**PF3D7_0919900 – Regulator of chromosome condensation-PP1-interacting protein in Plasmodium falciparum**

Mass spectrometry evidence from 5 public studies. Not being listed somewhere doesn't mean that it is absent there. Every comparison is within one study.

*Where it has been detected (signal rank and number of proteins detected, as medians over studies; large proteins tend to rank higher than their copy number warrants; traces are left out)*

* gametocytes — no. 1100 of 4300 (1 study)
* cultured cells (Plasmodium falciparum with Homo sapiens) — no. 1200 of 2500 (1 study)
* cultured cells — no. 2400 of 3800 (2 studies, 2300 to 2500)

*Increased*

* GID2 knockout vs wild type [Plasmodium falciparum parasites in cultured human red blood cells, whole cell lysate]: 2.1x (n=5)

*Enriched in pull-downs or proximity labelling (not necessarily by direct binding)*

* PhIL1-BirA-GFP with biotin vs wild-type 3D7 with biotin [streptavidin pull-downs from Plasmodium falciparum PfPhIL1-BirA-GFP blood-stage parasites vs streptavidin pull-downs from Plasmodium falciparum 3D7 blood-stage parasites]: 2.8x (n=2)
* SPM3-BirA*-GFP pull-down vs parental control pull-down [streptavidin pull-downs from Plasmodium falciparum 3D7-iGP stage III gametocytes grown in human erythrocytes]: 3x (n=3)